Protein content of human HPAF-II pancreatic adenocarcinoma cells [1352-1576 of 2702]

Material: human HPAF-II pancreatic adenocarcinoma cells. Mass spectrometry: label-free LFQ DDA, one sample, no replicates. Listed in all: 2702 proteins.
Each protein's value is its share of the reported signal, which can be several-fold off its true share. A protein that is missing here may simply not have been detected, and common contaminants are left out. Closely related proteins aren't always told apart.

rank,gene,accession,description,amount (ppm)
1352,GLRX,P35754,Glutaredoxin-1,61
1353,RNASET2,O00584,Ribonuclease T2,61
1354,PABIR2,Q7Z309,PABIR family member 2,61
1355,UQCRQ,O14949,Cytochrome b-c1 complex subunit 8,61
1356,PYCR2,Q96C36,Pyrroline-5-carboxylate reductase 2,61
1357,LETM1,O95202,Mitochondrial proton/calcium exchanger protein,61
1358,DHRS7,Q9Y394,Dehydrogenase/reductase SDR family member 7,61
1359,DRG1,Q9Y295,Developmentally-regulated GTP-binding protein 1,61
1360,IPO4,Q8TEX9,Importin-4,60
1361,TSPAN1,O60635,Tetraspanin-1,60
1362,TM9SF3,Q9HD45,Transmembrane 9 superfamily member 3,60
1363,RPA1,P27694,Replication protein A 70 kDa DNA-binding subunit,60
1364,PCNP,Q8WW12,PEST proteolytic signal-containing nuclear protein,60
1365,GMPR2,Q9P2T1,GMP reductase 2,60
1366,IDI1,Q13907,Isopentenyl-diphosphate Delta-isomerase 1,59
1367,RPL24,P83731,Large ribosomal subunit protein eL24,59
1368,MGST1,P10620,Microsomal glutathione S-transferase 1,59
1369,CSTF2,P33240,Cleavage stimulation factor subunit 2,59
1370,RAE1,P78406,mRNA export factor RAE1,59
1371,NHP2,Q9NX24,H/ACA ribonucleoprotein complex subunit 2,59
1372,TMEM33,P57088,Transmembrane protein 33,59
1373,NUP155,O75694,Nuclear pore complex protein Nup155,59
1374,EEA1,Q15075,Early endosome antigen 1,59
1375,GMDS,O60547,"GDP-mannose 4,6 dehydratase",59
1376,IMPA1,P29218,Inositol monophosphatase 1,59
1377,SYNGR2,O43760,Synaptogyrin-2,58
1378,OGFR,Q9NZT2,Opioid growth factor receptor,58
1379,POLR2H,P52434,"DNA-directed RNA polymerases I, II, and III subunit RPABC3",58
1380,YLPM1,P49750,YLP motif-containing protein 1,58
1381,PTCD1,O75127,"Pentatricopeptide repeat-containing protein 1, mitochondrial",58
1382,APLP2,Q06481,Amyloid beta precursor like protein 2,58
1383,ARPC5L,Q9BPX5,Actin-related protein 2/3 complex subunit 5-like protein,58
1384,OAS3,Q9Y6K5,2'-5'-oligoadenylate synthase 3,58
1385,MEAK7,Q6P9B6,MTOR-associated protein MEAK7,58
1386,ZC3H15,Q8WU90,Zinc finger CCCH domain-containing protein 15,58
1387,DIP2B,Q9P265,Disco-interacting protein 2 homolog B,58
1388,PPT1,P50897,Palmitoyl-protein thioesterase 1,57
1389,AP3B1,O00203,AP-3 complex subunit beta-1,57
1390,NDUFA5,Q16718,NADH dehydrogenase [ubiquinone] 1 alpha subcomplex subunit 5,57
1391,TRAM1,Q15629,Translocating chain-associated membrane protein 1,57
1392,SON,P18583,Protein SON,57
1393,MPRIP,Q6WCQ1,Myosin phosphatase Rho-interacting protein,57
1394,SPR,P35270,Sepiapterin reductase,57
1395,FDXR,P22570,"NADPH:adrenodoxin oxidoreductase, mitochondrial",57
1396,MYBBP1A,Q9BQG0,Myb-binding protein 1A,57
1397,DARS2,Q6PI48,"Aspartate--tRNA ligase, mitochondrial",57
1398,ACOT9,Q9Y305,"Acyl-coenzyme A thioesterase 9, mitochondrial",56
1399,ELMO3,Q96BJ8,Engulfment and cell motility protein 3,56
1400,USP14,P54578,Ubiquitin carboxyl-terminal hydrolase 14,56
1401,YAP1,P46937,Transcriptional coactivator YAP1,56
1402,MAGT1,Q9H0U3,Dolichyl-diphosphooligosaccharide--protein glycosyltransferase subunit MAGT1,56
1403,TOMM22,Q9NS69,Mitochondrial import receptor subunit TOM22 homolog,56
1404,PEPD,P12955,Xaa-Pro dipeptidase,56
1405,VAMP2,P63027,Vesicle-associated membrane protein 2,56
1406,TCERG1,O14776,Transcription elongation regulator 1,56
1407,ESYT2,A0FGR8,Extended synaptotagmin-2,56
1408,PPP6R3,Q5H9R7,Serine/threonine-protein phosphatase 6 regulatory subunit 3,56
1409,PPIL1,Q9Y3C6,Peptidyl-prolyl cis-trans isomerase-like 1,55
1410,GNAS,P63092,Guanine nucleotide-binding protein G(s) subunit alpha isoforms short,55
1411,SMCHD1,A6NHR9,Structural maintenance of chromosomes flexible hinge domain-containing protein 1,55
1412,GRB2,P62993,Growth factor receptor-bound protein 2,55
1413,DHRS4,Q9BTZ2,Dehydrogenase/reductase SDR family member 4,55
1414,SMC4,Q9NTJ3,Structural maintenance of chromosomes protein 4,55
1415,SYTL2,Q9HCH5,Synaptotagmin-like protein 2,55
1416,SEC24C,P53992,Protein transport protein Sec24C,55
1417,GOLGA3,Q08378,Golgin subfamily A member 3,55
1418,ATP5IF1,Q9UII2,"ATPase inhibitor, mitochondrial",55
1419,TMEM205,Q6UW68,Transmembrane protein 205,55
1420,RALA,P11233,Ras-related protein Ral-A,55
1421,BDH1,Q02338,"D-beta-hydroxybutyrate dehydrogenase, mitochondrial",55
1422,P4HA1,P13674,Prolyl 4-hydroxylase subunit alpha-1,55
1423,NDUFA8,P51970,NADH dehydrogenase [ubiquinone] 1 alpha subcomplex subunit 8,54
1424,NIT1,Q86X76,Deaminated glutathione amidase,54
1425,SF3B5,Q9BWJ5,Splicing factor 3B subunit 5,54
1426,IPO5,O00410,Importin-5,54
1427,MCU,Q8NE86,"Calcium uniporter protein, mitochondrial",54
1428,ST14,Q9Y5Y6,Suppressor of tumorigenicity 14 protein,54
1429,HMGA2,P52926,High mobility group protein HMGI-C,54
1430,ZMPSTE24,O75844,CAAX prenyl protease 1 homolog,54
1431,YTHDF3,Q7Z739,YTH domain-containing family protein 3,54
1432,KRAS,P01116,GTPase KRas,54
1433,CRIP2,P52943,Cysteine-rich protein 2,54
1434,CARS1,P49589,"Cysteine--tRNA ligase, cytoplasmic",54
1435,LSR,Q86X29,Lipolysis-stimulated lipoprotein receptor,54
1436,BST2,Q10589,Bone marrow stromal antigen 2,54
1437,DPY30,Q9C005,Protein dpy-30 homolog,54
1438,DDX18,Q9NVP1,ATP-dependent RNA helicase DDX18,54
1439,MYO18A,Q92614,Unconventional myosin-XVIIIa,54
1440,SRSF5,Q13243,Serine/arginine-rich splicing factor 5,54
1441,ZNF207,O43670,BUB3-interacting and GLEBS motif-containing protein ZNF207,54
1442,NIT2,Q9NQR4,Omega-amidase NIT2,54
1443,U2SURP,O15042,U2 snRNP-associated SURP motif-containing protein,54
1444,MAPK3,P27361,Mitogen-activated protein kinase 3,53
1445,CCAR2,Q8N163,Cell cycle and apoptosis regulator protein 2,53
1446,THEM6,Q8WUY1,Protein THEM6,53
1447,TOMM40,O96008,Mitochondrial import receptor subunit TOM40 homolog,53
1448,PAPSS1,O43252,Bifunctional 3'-phosphoadenosine 5'-phosphosulfate synthase 1,53
1449,SRP54,P61011,Signal recognition particle subunit SRP54,53
1450,SMU1,Q2TAY7,WD40 repeat-containing protein SMU1,53
1451,CHCHD2/CHCHD2P9,Q9Y6H1,Coiled-coil-helix-coiled-coil-helix domain-containing protein 2,53
1452,RFC4,P35249,Replication factor C subunit 4,53
1453,GRSF1,Q12849,G-rich sequence factor 1,53
1454,TAF15,Q92804,TATA-binding protein-associated factor 2N,53
1455,WDR43,Q15061,WD repeat-containing protein 43,53
1456,SNX12,Q9UMY4,Sorting nexin-12,52
1457,SNRPG/SNRPGP15,P62308,Small nuclear ribonucleoprotein G,52
1458,NMT1,P30419,Glycylpeptide N-tetradecanoyltransferase 1,52
1459,SUCLG2,Q96I99,"Succinate--CoA ligase [GDP-forming] subunit beta, mitochondrial",52
1460,PHPT1,Q9NRX4,14 kDa phosphohistidine phosphatase,52
1461,HCFC1,P51610,Host cell factor 1,52
1462,PRPF4,O43172,U4/U6 small nuclear ribonucleoprotein Prp4,52
1463,LAMB3,Q13751,Laminin subunit beta-3,52
1464,COL17A1,Q9UMD9,Collagen alpha-1(XVII) chain,52
1465,PRKAA1,Q13131,5'-AMP-activated protein kinase catalytic subunit alpha-1,52
1466,DYNC1LI1,Q9Y6G9,Cytoplasmic dynein 1 light intermediate chain 1,52
1467,ACSL4,O60488,Long-chain-fatty-acid--CoA ligase 4,52
1468,HSD17B11,Q8NBQ5,Estradiol 17-beta-dehydrogenase 11,52
1469,ARL6IP5,O75915,PRA1 family protein 3,52
1470,YTHDF2,Q9Y5A9,YTH domain-containing family protein 2,52
1471,PITPNB,P48739,Phosphatidylinositol transfer protein beta isoform,52
1472,TBCB,Q99426,Tubulin-folding cofactor B,52
1473,CZIB,Q9NWV4,CXXC motif containing zinc binding protein,52
1474,PRKCI,P41743,Protein kinase C iota type,51
1475,ARPC1A,Q92747,Actin-related protein 2/3 complex subunit 1A,51
1476,SCAMP2,O15127,Secretory carrier-associated membrane protein 2,51
1477,DOCK5,Q9H7D0,Dedicator of cytokinesis protein 5,51
1478,PTBP3,O95758,Polypyrimidine tract-binding protein 3,51
1479,MBOAT7,Q96N66,Membrane-bound acylglycerophosphatidylinositol O-acyltransferase MBOAT7,51
1480,SNRPE,P62304,Small nuclear ribonucleoprotein E,51
1481,IPO9,Q96P70,Importin-9,51
1482,SNX6,Q9UNH7,Sorting nexin-6,51
1483,GATAD2A,Q86YP4,Transcriptional repressor p66-alpha,51
1484,AP3D1,O14617,AP-3 complex subunit delta-1,51
1485,STAT6,P42226,Signal transducer and activator of transcription 6,51
1486,ENSA,O43768,Alpha-endosulfine,51
1487,PPP1R14B,Q96C90,Protein phosphatase 1 regulatory subunit 14B,51
1488,CSTF1,Q05048,Cleavage stimulation factor subunit 1,51
1489,KGD4,P82909,Alpha-ketoglutarate dehydrogenase component 4,50
1490,SCD,O00767,Stearoyl-CoA desaturase,50
1491,IDH3A,P50213,"Isocitrate dehydrogenase [NAD] subunit alpha, mitochondrial",50
1492,TSPAN14,Q8NG11,Tetraspanin-14,50
1493,ERAP1,Q9NZ08,Endoplasmic reticulum aminopeptidase 1,50
1494,LARP1,Q6PKG0,La-related protein 1,50
1495,TMED2,Q15363,Transmembrane emp24 domain-containing protein 2,50
1496,GALNT3,Q14435,Polypeptide N-acetylgalactosaminyltransferase 3,50
1497,GALNT2,Q10471,Polypeptide N-acetylgalactosaminyltransferase 2,50
1498,OCLN,Q16625,Occludin,50
1499,ADAM10,O14672,Disintegrin and metalloproteinase domain-containing protein 10,50
1500,SF3B6,Q9Y3B4,Splicing factor 3B subunit 6,49
1501,DCPS,Q96C86,m7GpppX diphosphatase,49
1502,TNFAIP2,Q03169,Tumor necrosis factor alpha-induced protein 2,49
1503,ANXA9,O76027,Annexin A9,49
1504,TPP1,O14773,Tripeptidyl-peptidase 1,49
1505,SPAG9,O60271,C-Jun-amino-terminal kinase-interacting protein 4,49
1506,RNPS1,Q15287,RNA-binding protein with serine-rich domain 1,49
1507,ADD1,P35611,Alpha-adducin,49
1508,ZNF326,Q5BKZ1,DBIRD complex subunit ZNF326,49
1509,QDPR,P09417,Dihydropteridine reductase,49
1510,LIN7C,Q9NUP9,Protein lin-7 homolog C,49
1511,TTC1,Q99614,Tetratricopeptide repeat protein 1,49
1512,SEC23IP,Q9Y6Y8,SEC23-interacting protein,49
1513,SGTA,O43765,Small glutamine-rich tetratricopeptide repeat-containing protein alpha,49
1514,FIS1,Q9Y3D6,Mitochondrial fission 1 protein,49
1515,C11orf54,Q9H0W9,Ester hydrolase C11orf54,49
1516,YARS2,Q9Y2Z4,"Tyrosine--tRNA ligase, mitochondrial",49
1517,CORO1A,P31146,Coronin-1A,49
1518,HEBP2,Q9Y5Z4,Heme-binding protein 2,49
1519,TM9SF4,Q92544,Transmembrane 9 superfamily member 4,49
1520,KPNA3,O00505,Importin subunit alpha-4,49
1521,CRK,P46108,Adapter molecule crk,48
1522,CKMT1A,P12532,"Creatine kinase U-type, mitochondrial",48
1523,CST3,P01034,Cystatin-C,48
1524,NCBP1,Q09161,Nuclear cap-binding protein subunit 1,48
1525,FTH1,P02794,Ferritin heavy chain,48
1526,TBL2,Q9Y4P3,Transducin beta-like protein 2,48
1527,MEMO1,Q9Y316,Protein MEMO1,48
1528,PDCD4,Q53EL6,Programmed cell death protein 4,48
1529,MACROD1,Q9BQ69,ADP-ribose glycohydrolase MACROD1,48
1530,UBA3,Q8TBC4,NEDD8-activating enzyme E1 catalytic subunit,48
1531,SRM,P19623,Spermidine synthase,48
1532,CASK,O14936,Peripheral plasma membrane protein CASK,48
1533,NNT,Q13423,"NAD(P) transhydrogenase, mitochondrial",48
1534,PTPA,Q15257,Serine/threonine-protein phosphatase 2A activator,48
1535,SAMM50,Q9Y512,Sorting and assembly machinery component 50 homolog,47
1536,UFC1,Q9Y3C8,Ubiquitin-fold modifier-conjugating enzyme 1,47
1537,SRRM1,Q8IYB3,Serine/arginine repetitive matrix protein 1,47
1538,AK4,P27144,"Adenylate kinase 4, mitochondrial",47
1539,ACSF2,Q96CM8,"Medium-chain acyl-CoA ligase ACSF2, mitochondrial",47
1540,WDR12,Q9GZL7,Ribosome biogenesis protein WDR12,47
1541,CUL3,Q13618,Cullin-3,47
1542,SNX3,O60493,Sorting nexin-3,47
1543,SLC16A3,O15427,Monocarboxylate transporter 4,47
1544,SEC14L2,O76054,SEC14-like protein 2,47
1545,IFIT3,O14879,Interferon-induced protein with tetratricopeptide repeats 3,47
1546,DDAH2,O95865,Putative hydrolase DDAH2,47
1547,SEPTIN8,Q92599,Septin-8,47
1548,RAB11FIP1,Q6WKZ4,Rab11 family-interacting protein 1,47
1549,ARL8A,Q96BM9,ADP-ribosylation factor-like protein 8A,47
1550,PREP,P48147,Prolyl endopeptidase,47
1551,PPME1,Q9Y570,Protein phosphatase methylesterase 1,47
1552,NUP50,Q9UKX7,Nuclear pore complex protein Nup50,47
1553,COPS6,Q7L5N1,COP9 signalosome complex subunit 6,47
1554,PBDC1,Q9BVG4,Protein PBDC1,47
1555,GSTM3,P21266,Glutathione S-transferase Mu 3,46
1556,RDH10,Q8IZV5,Retinol dehydrogenase 10,46
1557,RO60,P10155,RNA-binding protein RO60,46
1558,ATP5MG,O75964,"ATP synthase F(0) complex subunit g, mitochondrial",46
1559,SNW1,Q13573,SNW domain-containing protein 1,46
1560,SLC16A1,P53985,Monocarboxylate transporter 1,46
1561,MRE11,P49959,Double-strand break repair protein MRE11,46
1562,CTBP2,P56545,C-terminal-binding protein 2,46
1563,VTA1,Q9NP79,Vacuolar protein sorting-associated protein VTA1 homolog,46
1564,NOP10,Q9NPE3,H/ACA ribonucleoprotein complex subunit 3,46
1565,NAA50,Q9GZZ1,N-alpha-acetyltransferase 50,46
1566,SHTN1,A0MZ66,Shootin-1,46
1567,DDX27,Q96GQ7,Probable ATP-dependent RNA helicase DDX27,46
1568,EMC1,Q8N766,ER membrane protein complex subunit 1,46
1569,HMGCS1,Q01581,"Hydroxymethylglutaryl-CoA synthase, cytoplasmic",46
1570,PARP9,Q8IXQ6,Protein mono-ADP-ribosyltransferase PARP9,46
1571,BOP1,Q14137,Ribosome biogenesis protein BOP1,46
1572,RFC2,P35250,Replication factor C subunit 2,45
1573,PRKAR1A,P10644,cAMP-dependent protein kinase type I-alpha regulatory subunit,45
1574,HK2,P52789,Hexokinase-2,45
1575,H1-5,P16401,Histone H1.5,45
1576,SH3GLB1,Q9Y371,Endophilin-B1,45